parE, DNA topoisomerase 4 subunit B, Bacillus subtilis

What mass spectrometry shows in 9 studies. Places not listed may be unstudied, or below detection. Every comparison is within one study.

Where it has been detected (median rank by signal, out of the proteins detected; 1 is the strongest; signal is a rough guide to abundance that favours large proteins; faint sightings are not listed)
* cultured cells  no. 600 of 1700 (6 studies, 200 to 1100)
* spores  no. 630 of 1500 (2 studies, 480 to 770)
* pellicle biofilm  no. 850 of 2500 (1 study)

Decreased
* ymcA deletion vs (p)ppGpp0 parent, late exponential phase — Bacillus subtilis 168 cells grown in LB — 1.6x (n=4)
* 20 h vs 8 h of biofilm growth — pellicle biofilm of Bacillus subtilis NCIB 3610 — 1.7x (n=3)
* 32 h vs 8 h of biofilm growth — pellicle biofilm of Bacillus subtilis NCIB 3610 — 2x (n=3)